== Adck2 (Uncharacterized aarF domain-containing protein kinase 2), Mus musculus [Q6NSR3] ==

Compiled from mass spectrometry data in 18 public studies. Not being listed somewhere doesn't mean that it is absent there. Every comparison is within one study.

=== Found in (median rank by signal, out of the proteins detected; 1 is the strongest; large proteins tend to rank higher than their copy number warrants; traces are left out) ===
kidney tubules; #2700 of 6600 (1 study)
B16 cells; #3200 of 5600 (1 study)
full-grown oocytes; #2800 of 4200 (1 study)
liver; #3800 of 7400 (3 studies, 1500 to 6300)
LLC cells; #3300 of 5500 (1 study)
mini-oocytes; #3500 of 6000 (1 study)
hepatocytes; #4200 of 7100 (2 studies, 4100 to 4200)
primary neurons; #5100 of 9200 (1 study)
spinal cord stem cell cultures; #4800 of 7700 (1 study)
colon epithelial cells; #4800 of 7700 (1 study)
kidney; #5800 of 11000 (1 study)
pancreatic islets; #5900 of 8500 (2 studies, 5800 to 5900)
brain; #6500 of 10000 (2 studies, 5500 to 7400)

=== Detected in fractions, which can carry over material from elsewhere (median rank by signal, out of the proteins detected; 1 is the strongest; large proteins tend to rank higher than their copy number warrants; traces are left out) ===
bone marrow, membranes; #1600 of 8900 (1 study)

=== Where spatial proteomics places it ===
mitochondrion; liver

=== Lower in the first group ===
allograft tumors of mouse melanoma cells grown in C57BL/6 mice | Ndufs4 knockout vs non-targeting control | 1.4x (n=4)
primary hepatocytes isolated from liver of adult male C57BL/6NTac mice and 2D-cultured vs liver of adult male C57BL/6NTac mice | 24 h 2D culture of primary hepatocytes vs whole liver | quantified only in Liver (n=8)

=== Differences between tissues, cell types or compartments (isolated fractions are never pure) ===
Mus musculus membranes | lung vs liver | quantified only in Liver untreated (n=3)